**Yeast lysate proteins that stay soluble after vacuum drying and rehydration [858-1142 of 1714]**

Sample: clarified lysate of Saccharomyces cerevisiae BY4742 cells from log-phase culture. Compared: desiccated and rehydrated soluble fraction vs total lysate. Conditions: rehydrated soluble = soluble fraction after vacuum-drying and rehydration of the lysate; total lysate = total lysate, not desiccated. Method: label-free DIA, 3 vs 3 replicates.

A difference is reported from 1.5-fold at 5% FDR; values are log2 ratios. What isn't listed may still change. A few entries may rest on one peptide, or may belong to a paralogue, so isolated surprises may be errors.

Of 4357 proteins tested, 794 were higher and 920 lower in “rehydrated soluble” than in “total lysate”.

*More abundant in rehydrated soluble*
  ACP1 – Acyl carrier protein, mitochondrial [+0.8, q=8e-06]
  IRC25 – Proteasome chaperone 3 [+0.8, q=0.002]
  STI1 – Heat shock protein STI1 [+0.8, q=2e-06]
  FUR1 – Uracil phosphoribosyltransferase [+0.8, q=3e-06]
  ARC40 – Actin-related protein 2/3 complex subunit 1 [+0.8, q=5e-06]
  URA8 – CTP synthase 2 [+0.8, q=1e-06]
  WRS1 – Tryptophan--tRNA ligase, cytoplasmic [+0.8, q=2e-06]
  CYS4 – Cystathionine beta-synthase [+0.8, q=1e-06]
  VAS1 – Valine--tRNA ligase, mitochondrial [+0.8, q=1e-06]
  THI6 – Thiamine biosynthetic bifunctional enzyme [+0.8, q=0.0002]
  TRP5 – Tryptophan synthase [+0.8, q=3e-06]
  RUB1 – NEDD8-like protein RUB1 [+0.8, q=4e-05]
  NTF2 – Nuclear transport factor 2 [+0.8, q=0.0006]
  HIS5 – Histidinol-phosphate aminotransferase [+0.8, q=2e-06]
  YRB2 – Ran-specific GTPase-activating protein 2 [+0.8, q=2e-05]
  TRP1 – N-(5'-phosphoribosyl)anthranilate isomerase [+0.8, q=5e-05]
  ADH3 – Alcohol dehydrogenase 3, mitochondrial [+0.8, q=2e-06]
  CMP2 – Serine/threonine-protein phosphatase 2B catalytic subunit A2 [+0.8, q=2e-05]
  ALD4 – Potassium-activated aldehyde dehydrogenase, mitochondrial [+0.8, q=3e-06]
  PRM15 – Phosphoribomutase [+0.8, q=8e-06]
  LTP1 – Low molecular weight phosphotyrosine protein phosphatase [+0.8, q=4e-06]
  SCL1 – Proteasome subunit alpha type-1 [+0.8, q=2e-06]
  UBC13 – Ubiquitin-conjugating enzyme E2 13 [+0.8, q=2e-05]
  DAK1 – Dihydroxyacetone kinase 1 [+0.8, q=9e-07]
  DCS2 – Inactive diphosphatase DCS2 [+0.8, q=0.0001]
  BDH2 – Probable diacetyl reductase [(R)-acetoin forming] 2 [+0.8, q=0.0008]
  ARG4 – Argininosuccinate lyase [+0.8, q=9e-07]
  UBC9 – SUMO-conjugating enzyme UBC9 [+0.8, q=2e-05]
  XKS1 – Xylulose kinase [+0.8, q=3e-05]
  FAD1 – Flavin adenine dinucleotide synthase [+0.8, q=0.0007]
  YLR257W – Uncharacterized protein YLR257W [+0.8, q=8e-07]
  CTT1 – Catalase T [+0.8, q=0.0009]
  SOL4 – 6-phosphogluconolactonase 4 [+0.8, q=0.0003]
  AIM7 – Protein AIM7 [+0.8, q=8e-05]
  YBR138C – Uncharacterized protein YBR138C [+0.8, q=0.03]
  YIH1 – Protein IMPACT homolog [+0.8, q=0.002]
  YER010C – 4-hydroxy-4-methyl-2-oxoglutarate aldolase [+0.8, q=0.0002]
  YCL042W – Putative uncharacterized protein YCL042W [+0.8, q=0.004]
  PRE4 – Proteasome subunit beta type-7 [+0.8, q=0.0003]
  VHR2 – Transcription factor VHR2 [+0.8, q=0.04]
  NIT2 – Deaminated glutathione amidase [+0.8, q=1e-05]
  SBA1 – Co-chaperone protein SBA1 [+0.8, q=1e-06]
  YFH1 – Frataxin homolog, mitochondrial [+0.8, q=2e-05]
  YDL124W – NADPH-dependent alpha-keto amide reductase [+0.8, q=8e-06]
  ARA2 – D-arabinose 1-dehydrogenase [+0.8, q=0.0004]
  ADH5 – Alcohol dehydrogenase 5 [+0.8, q=2e-05]
  MET17 – Homocysteine/cysteine synthase [+0.8, q=1e-06]
  YMR130W – Uncharacterized protein YMR130W [+0.8, q=3e-05]
  RAS2 – Ras-like protein 2 [+0.8, q=5e-06]
  ATS1 – Protein KTI13 [+0.8, q=0.0003]
  SPE2 – S-adenosylmethionine decarboxylase proenzyme [+0.8, q=2e-05]
  YPR127W – Putative pyridoxal reductase [+0.8, q=2e-06]
  YGR290W – Putative uncharacterized membrane protein YGR290W [+0.8, q=0.0004]
  ASF1 – Histone chaperone ASF1 [+0.8, q=1e-06]
  FDC1 – Ferulic acid decarboxylase 1 [+0.8, q=3e-06]
  POC4 – Proteasome chaperone 4 [+0.8, q=0.0003]
  PPA2 – Inorganic pyrophosphatase, mitochondrial [+0.8, q=2e-05]
  WTM1 – Transcriptional modulator WTM1 [+0.8, q=9e-07]
  MET14 – Adenylyl-sulfate kinase [+0.8, q=0.0001]
  YLR118C – Acyl-protein thioesterase 1 [+0.8, q=0.0002]
  STF1 – F(1)-ATPase inhibitor STF1, mitochondrial [+0.8, q=9e-05]
  GLN1 – Glutamine synthetase [+0.8, q=8e-06]
  CLC1 – Clathrin light chain [+0.8, q=2e-06]
  YMR099C – Glucose-6-phosphate 1-epimerase [+0.8, q=8e-06]
  SSE1 – Heat shock protein homolog SSE1 [+0.8, q=1e-06]
  DCG1 – Protein DCG1 [+0.8, q=0.0002]
  ECT1 – Ethanolamine-phosphate cytidylyltransferase [+0.8, q=3e-05]
  HXK1 – Hexokinase-1 [+0.8, q=2e-06]
  PYK2 – Pyruvate kinase 2 [+0.8, q=3e-05]
  SHM1 – Serine hydroxymethyltransferase, mitochondrial [+0.8, q=3e-06]
  TDA10 – Probable ATP-dependent kinase TDA10 [+0.8, q=4e-05]
  AIM45 – Probable electron transfer flavoprotein subunit alpha, mitochondrial [+0.8, q=2e-06]
  PRO3 – Pyrroline-5-carboxylate reductase [+0.8, q=3e-06]
  VMA13 – V-type proton ATPase subunit H [+0.8, q=3e-06]
  SDS22 – Protein phosphatase 1 regulatory subunit SDS22 [+0.8, q=1e-05]
  CDC60 – Leucine--tRNA ligase, cytoplasmic [+0.8, q=2e-06]
  ADE16 – Bifunctional purine biosynthesis protein ADE16 [+0.8, q=4e-06]
  SER2 – Phosphoserine phosphatase [+0.8, q=1e-06]
  ICP55 – Intermediate cleaving peptidase 55 [+0.8, q=7e-05]
  YPR196W – Maltose fermentation regulatory protein YPR196W [+0.8, q=0.02]
  YPR172W – Pyridoxamine 5'-phosphate oxidase homolog [+0.8, q=3e-05]
  YFR018C – Uncharacterized protein YFR018C [+0.8, q=0.0006]
  BUD17 – Putative pyridoxal kinase BUD17 [+0.8, q=0.0003]
  SOL3 – 6-phosphogluconolactonase 3 [+0.8, q=2e-06]
  RPL40A/RPL40B – Ubiquitin-ribosomal protein eL40A fusion protein [+0.8, q=2e-05]
  SHP1 – UBX domain-containing protein 1 [+0.8, q=4e-06]
  VMA7 – V-type proton ATPase subunit F [+0.8, q=0.0001]
  TDA3 – Putative oxidoreductase TDA3 [+0.8, q=2e-06]
  MEF1 – Elongation factor G, mitochondrial [+0.8, q=5e-06]
  GPM1 – Phosphoglycerate mutase 1 [+0.8, q=9e-06]
  IGO2 – mRNA stability protein IGO2 [+0.8, q=7e-05]
  FAR10 – Factor arrest protein 10 [+0.8, q=0.04]
  GLC3 – 1,4-alpha-glucan-branching enzyme [+0.8, q=8e-06]
  ASN2 – Asparagine synthetase [glutamine-hydrolyzing] 2 [+0.8, q=5e-06]
  PET20 – Protein PET20, mitochondrial [+0.8, q=0.03]
  CPR3 – Peptidyl-prolyl cis-trans isomerase C, mitochondrial [+0.8, q=5e-06]
  SHU2 – Suppressor of hydroxyurea sensitivity protein 2 [+0.8, q=0.04]
  CAB1 – Pantothenate kinase CAB1 [+0.8, q=0.0002]
  YBR242W – 5'-deoxynucleotidase YBR242W [+0.8, q=3e-05]
  PTC2 – Protein phosphatase 2C homolog 2 [+0.8, q=1e-06]
  PFK1 – ATP-dependent 6-phosphofructokinase subunit alpha [+0.8, q=2e-06]
  THI20 – Hydroxymethylpyrimidine/phosphomethylpyrimidine kinase THI20 [+0.8, q=3e-05]
  PFY1 – Profilin [+0.8, q=8e-06]
  BDH1 – (R,R)-butanediol dehydrogenase [+0.8, q=9e-06]
  NCE103 – Carbonic anhydrase [+0.8, q=0.002]
  HOR7 – Protein HOR7 [+0.8, q=0.0002]
  GRS2 – Glycine--tRNA ligase 2 [+0.8, q=2e-05]
  CMK1 – Calcium/calmodulin-dependent protein kinase I [+0.8, q=4e-05]
  GLR1 – Glutathione reductase [+0.8, q=1e-06]
  ADE3 – C-1-tetrahydrofolate synthase, cytoplasmic [+0.8, q=1e-06]
  BNA1 – 3-hydroxyanthranilate 3,4-dioxygenase [+0.8, q=9e-06]
  OYE2 – NADPH dehydrogenase 2 [+0.8, q=3e-06]
  GPD1 – Glycerol-3-phosphate dehydrogenase [NAD(+)] 1 [+0.8, q=9e-06]
  GND1 – 6-phosphogluconate dehydrogenase, decarboxylating 1 [+0.8, q=1e-06]
  PLP2 – Phosducin-like protein 2 [+0.8, q=1e-05]
  DLD2 – D-2-hydroxyglutarate--pyruvate transhydrogenase DLD2 [+0.8, q=7e-06]
  HSU1 – Homocysteine/cysteine synthase [+0.8, q=1e-05]
  CAR2 – Ornithine aminotransferase [+0.8, q=1e-06]
  SMM1 – tRNA-dihydrouridine(20) synthase [NAD(P)+] [+0.8, q=1e-05]
  KAP122 – Importin beta-like protein KAP122 [+0.7, q=9e-06]
  NCA2 – Nuclear control of ATPase protein 2 [+0.7, q=0.003]
  QNS1 – Glutamine-dependent NAD(+) synthetase [+0.7, q=4e-06]
  YDR341C – Arginine--tRNA ligase, cytoplasmic [+0.7, q=1e-05]
  GPH1 – Glycogen phosphorylase [+0.7, q=2e-05]
  YMR074C – Uncharacterized protein YMR074C [+0.7, q=4e-06]
  TRM9 – tRNA (carboxymethyluridine(34)-5-O)-methyltransferase [+0.7, q=4e-06]
  URA10 – Orotate phosphoribosyltransferase 2 [+0.7, q=0.03]
  NAS2 – Probable 26S proteasome regulatory subunit p27 [+0.7, q=0.0002]
  NCB2 – Negative cofactor 2 complex subunit beta [+0.7, q=2e-05]
  ERG20 – Farnesyl pyrophosphate synthase [+0.7, q=2e-06]
  HIS6 – 1-(5-phosphoribosyl)-5-[(5-phosphoribosylamino)methylideneamino] imidazole-4-carboxamide isomerase [+0.7, q=7e-06]
  ASP1 – L-asparaginase 1 [+0.7, q=2e-05]
  MVB12 – Multivesicular body sorting factor 12 [+0.7, q=1e-05]
  URE2 – Transcriptional regulator URE2 [+0.7, q=5e-05]
  SDH5 – Succinate dehydrogenase assembly factor 2, mitochondrial [+0.7, q=0.002]
  LEU4 – 2-isopropylmalate synthase [+0.7, q=3e-06]
  MHF2 – Inner kinetochore subunit MHF2 [+0.7, q=0.005]
  RHO5 – GTP-binding protein RHO5 [+0.7, q=0.0002]
  YCH1 – CDC25-like phosphatase YCH1 [+0.7, q=1e-05]
  CNS1 – Hsp70/Hsp90 co-chaperone CNS1 [+0.7, q=1e-06]
  YDR541C – Putative uncharacterized oxidoreductase YDR541C [+0.7, q=0.009]
  SDS23 – Protein SDS23 [+0.7, q=3e-05]
  MCA1 – Metacaspase-1 [+0.7, q=0.0002]

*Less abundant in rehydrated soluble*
  GIS3 – Protein GIS3 [-1.1, q=0.002]
  CDC1 – Cell division control protein 1 [-1.1, q=0.002]
  ARF3 – ADP-ribosylation factor 3 [-1.1, q=4e-05]
  CAF120 – CCR4-NOT transcriptional complex subunit CAF120 [-1.1, q=0.0007]
  HLJ1 – Protein HLJ1 [-1.1, q=0.002]
  GNT1 – Glucose N-acetyltransferase 1 [-1.1, q=0.0004]
  YOR1 – Oligomycin resistance ATP-dependent permease YOR1 [-1.1, q=0.0007]
  RQT4 – RQC trigger complex subunit RQT4 [-1.1, q=3e-05]
  ECM3 – Protein ECM3 [-1.1, q=0.01]
  MPD2 – Protein disulfide isomerase MPD2 [-1.1, q=3e-05]
  MDM38 – Mitochondrial distribution and morphology protein 38 [-1.1, q=0.002]
  TMN2 – Transmembrane 9 superfamily member 2 [-1.1, q=0.0006]
  UTP4 – U3 small nucleolar RNA-associated protein 4 [-1.1, q=8e-06]
  STE5 – Protein STE5 [-1.1, q=0.0001]
  UTP10 – U3 small nucleolar RNA-associated protein 10 [-1.1, q=1e-06]
  NUP157 – Nucleoporin NUP157 [-1.1, q=0.0003]
  FCY2 – Purine-cytosine permease FCY2 [-1.1, q=6e-06]
  FUI1 – Uridine permease [-1.1, q=0.001]
  MKT1 – Post-transcriptional regulator MKT1 [-1.1, q=8e-07]
  PUF2 – mRNA-binding protein PUF2 [-1.1, q=0.0002]
  VTS1 – RNA-binding protein VTS1 [-1.1, q=0.0002]
  AIM34 – Altered inheritance of mitochondria protein 34, mitochondrial [-1.1, q=0.02]
  NMD4 – Nonsense-mediated decay protein 4 [-1.1, q=0.0008]
  PMT6 – Dolichyl-phosphate-mannose--protein mannosyltransferase 6 [-1.1, q=0.01]
  RMD8 – Sporulation protein RMD8 [-1.1, q=0.01]
  THI7 – Thiamine transporter [-1.1, q=0.01]
  MGR1 – Mitochondrial inner membrane i-AAA protease supercomplex subunit MGR1 [-1.1, q=0.004]
  PAM16 – Mitochondrial import inner membrane translocase subunit TIM16 [-1.1, q=0.0004]
  YBR062C – Uncharacterized RING finger protein YBR062C [-1.1, q=0.0004]
  YJU3 – Monoglyceride lipase [-1.1, q=3e-05]
  VOA1 – V0 assembly protein 1 [-1.1, q=3e-05]
  DCR2 – Phosphatase DCR2 [-1.1, q=0.001]
  NUP85 – Nucleoporin NUP85 [-1.1, q=0.0002]
  AGP1 – General amino acid permease AGP1 [-1.1, q=0.0004]
  RPS23A/RPS23B – Small ribosomal subunit protein uS12A [-1.1, q=9e-05]
  MGM101 – Mitochondrial genome maintenance protein MGM101 [-1.1, q=4e-05]
  FCF1 – rRNA-processing protein FCF1 [-1.1, q=4e-05]
  ARG2 – Amino-acid acetyltransferase, mitochondrial [-1.1, q=0.001]
  UTP8 – U3 small nucleolar RNA-associated protein 8 [-1.1, q=1e-05]
  YKL075C – Uncharacterized protein YKL075C [-1.1, q=6e-06]
  DOP1 – Protein DOP1 [-1.1, q=3e-06]
  FAF1 – Protein FAF1 [-1.1, q=0.0002]
  NOP4 – Nucleolar protein 4 [-1.1, q=6e-05]
  GIN4 – Serine/threonine-protein kinase GIN4 [-1.1, q=6e-05]
  EMP70 – Transmembrane 9 superfamily member 1 [-1.1, q=2e-05]
  CAN1 – Arginine permease CAN1 [-1.1, q=0.04]
  YOL107W – Transmembrane protein 115 homolog [-1.1, q=0.0003]
  ATP3 – ATP synthase subunit gamma, mitochondrial [-1.1, q=0.0001]
  ATO3 – Ammonia transport outward protein 3 [-1.1, q=0.04]
  IMP3 – U3 small nucleolar ribonucleoprotein protein IMP3 [-1.1, q=0.0001]
  MRC1 – Mediator of replication checkpoint protein 1 [-1.1, q=4e-05]
  UTP18 – U3 small nucleolar RNA-associated protein 18 [-1.1, q=7e-05]
  HHO1 – Histone H1 [-1.1, q=7e-05]
  SFT2 – Protein transport protein SFT2 [-1.0, q=3e-05]
  UTP15 – U3 small nucleolar RNA-associated protein 15 [-1.0, q=0.0003]
  CHS3 – Chitin synthase 3 [-1.0, q=1e-05]
  MPP10 – U3 small nucleolar RNA-associated protein MPP10 [-1.0, q=8e-06]
  ERV46 – ER-derived vesicles protein ERV46 [-1.0, q=5e-06]
  SRP101 – Signal recognition particle receptor subunit alpha homolog [-1.0, q=1e-05]
  IML1 – Vacuolar membrane-associated protein IML1 [-1.0, q=0.0004]
  CHS2 – Chitin synthase 2 [-1.0, q=0.005]
  KTD1 – Protein-toxin resistance protein KTD1 [-1.0, q=0.002]
  GLN3 – Nitrogen regulatory protein GLN3 [-1.0, q=0.002]
  SIR2 – NAD-dependent histone deacetylase SIR2 [-1.0, q=0.003]
  PBP2 – PAB1-binding protein 2 [-1.0, q=3e-05]
  APS2 – AP-2 complex subunit sigma [-1.0, q=0.0007]
  TSC11 – Target of rapamycin complex 2 subunit TSC11 [-1.0, q=0.04]
  MRPL39 – Large ribosomal subunit protein bL33m [-1.0, q=5e-05]
  BAP2 – Leu/Val/Ile amino-acid permease [-1.0, q=0.0002]
  YPT6 – GTP-binding protein YPT6 [-1.0, q=1e-05]
  MET4 – Transcriptional activator of sulfur metabolism MET4 [-1.0, q=0.006]
  MUK1 – Protein MUK1 [-1.0, q=2e-05]
  YLR363W-A – Uncharacterized protein YLR363W-A [-1.0, q=1e-06]
  EHT1 – Medium-chain fatty acid ethyl ester synthase/esterase 2 [-1.0, q=1e-05]
  URB1 – Nucleolar pre-ribosomal-associated protein 1 [-1.0, q=3e-06]
  YCK3 – Casein kinase I homolog 3 [-1.0, q=7e-05]
  UTP7 – U3 small nucleolar RNA-associated protein 7 [-1.0, q=2e-06]
  STE18 – Guanine nucleotide-binding protein subunit gamma [-1.0, q=0.0003]
  GIC2 – GTPase-interacting component 2 [-1.0, q=0.002]
  EMC1 – ER membrane protein complex subunit 1 [-1.0, q=0.0002]
  CDC50 – Phospholipid-transporting ATPase accessory subunit CDC50 [-1.0, q=0.0008]
  SLH1 – RQC trigger complex helicase SLH1 [-1.0, q=7e-05]
  MKK2 – MAP kinase kinase MKK2/SSP33 [-1.0, q=0.003]
  LTV1 – Protein LTV1 [-1.0, q=1e-06]
  NUP192 – Nucleoporin NUP192 [-1.0, q=0.0001]
  SEA4 – SEH-associated protein 4 [-1.0, q=6e-05]
  ADR1 – Regulatory protein ADR1 [-1.0, q=0.0005]
  UTP21 – U3 small nucleolar RNA-associated protein 21 [-1.0, q=4e-06]
  YPS1 – Aspartic proteinase 3 [-1.0, q=0.005]
  REP1 – Partitioning protein REP1 [-1.0, q=3e-05]
  OPI1 – Transcriptional repressor OPI1 [-1.0, q=0.01]
  YLR413W – Cell membrane protein YLR413W [-1.0, q=0.0006]
  RPM2 – Ribonuclease P protein component, mitochondrial [-1.0, q=0.003]
  MPT5 – Suppressor protein MPT5 [-1.0, q=0.0001]
  CBP3 – Protein CBP3, mitochondrial [-1.0, q=9e-05]
  DSC2 – DSC E3 ubiquitin ligase complex subunit 2 [-1.0, q=0.01]
  SEN34 – tRNA-splicing endonuclease subunit SEN34 [-1.0, q=0.002]
  GTR1 – GTP-binding protein GTR1 [-1.0, q=0.005]
  SHE10 – Outer spore wall assembly protein SHE10 [-1.0, q=5e-05]
  SEC1 – Protein transport protein SEC1 [-1.0, q=4e-05]
  UBP3 – Ubiquitin carboxyl-terminal hydrolase 3 [-1.0, q=1e-06]
  UTP9 – U3 small nucleolar RNA-associated protein 9 [-1.0, q=4e-05]
  CIR2 – Probable electron transfer flavoprotein-ubiquinone oxidoreductase, mitochondrial [-1.0, q=0.0008]
  WHI3 – Protein WHI3 [-1.0, q=3e-06]
  MTC5 – Maintenance of telomere capping protein 5 [-1.0, q=0.0002]
  FDO1 – Protein FDO1 [-1.0, q=0.0004]
  COQ1 – Hexaprenyl pyrophosphate synthase, mitochondrial [-1.0, q=6e-05]
  YOS1 – Protein transport protein YOS1 [-1.0, q=0.0005]
  NUP49 – Nucleoporin NUP49/NSP49 [-1.0, q=0.003]
  RHO1 – GTP-binding protein RHO1 [-1.0, q=7e-06]
  BRE5 – UBP3-associated protein BRE5 [-1.0, q=4e-06]
  MCM4 – DNA replication licensing factor MCM4 [-1.0, q=4e-06]
  TPO1 – Polyamine transporter 1 [-1.0, q=0.008]
  DNF1 – Phospholipid-transporting ATPase DNF1 [-1.0, q=8e-06]
  NUP145 – Nucleoporin NUP145 [-1.0, q=2e-05]
  SLM1 – Phosphatidylinositol 4,5-bisphosphate-binding protein SLM1 [-1.0, q=0.0001]
  TRE1 – Uncharacterized protein TRE1 [-1.0, q=0.001]
  ERG6 – Sterol 24-C-methyltransferase ERG6 [-1.0, q=2e-06]
  KHA1 – K(+)/H(+) antiporter 1 [-1.0, q=0.01]
  NTE1 – Lysophospholipase NTE1 [-1.0, q=0.0008]
  DBP3 – ATP-dependent RNA helicase DBP3 [-1.0, q=4e-06]
  AST1 – Protein AST1 [-1.0, q=0.0002]
  CBF5 – H/ACA ribonucleoprotein complex subunit CBF5 [-1.0, q=1e-05]
  SNC2 – Synaptobrevin homolog 2 [-1.0, q=0.0002]
  CDS1 – Phosphatidate cytidylyltransferase [-1.0, q=0.001]
  GOS1 – Golgi SNAP receptor complex member 1 [-1.0, q=3e-05]
  SCC4 – MAU2 chromatid cohesion factor homolog [-0.9, q=0.0005]
  UTP11 – U3 small nucleolar RNA-associated protein 11 [-0.9, q=0.0003]
  TUB3 – Tubulin alpha-3 chain [-0.9, q=2e-06]
  NMD2 – Nonsense-mediated mRNA decay protein 2 [-0.9, q=0.0001]
  MAG2 – E3 ubiquitin-protein ligase MAG2 [-0.9, q=0.0005]
  DCW1 – Mannan endo-1,6-alpha-mannosidase DCW1 [-0.9, q=0.001]
  GET2 – Golgi to ER traffic protein 2 [-0.9, q=2e-05]
  STV1 – V-type proton ATPase subunit a, Golgi isoform [-0.9, q=6e-06]
  COY1 – Protein CASP [-0.9, q=1e-05]
  MRN1 – RNA-binding protein MRN1 [-0.9, q=1e-06]
  YMR310C – Putative methyltransferase YMR310C [-0.9, q=0.0001]
  TIM11 – ATP synthase subunit e, mitochondrial [-0.9, q=0.02]
  EMP47 – Protein EMP47 [-0.9, q=2e-06]
  ENV9 – Probable oxidoreductase ENV9 [-0.9, q=0.01]
  RRP7 – Ribosomal RNA-processing protein 7 [-0.9, q=6e-05]
  HTZ1 – Histone H2A.Z [-0.9, q=9e-05]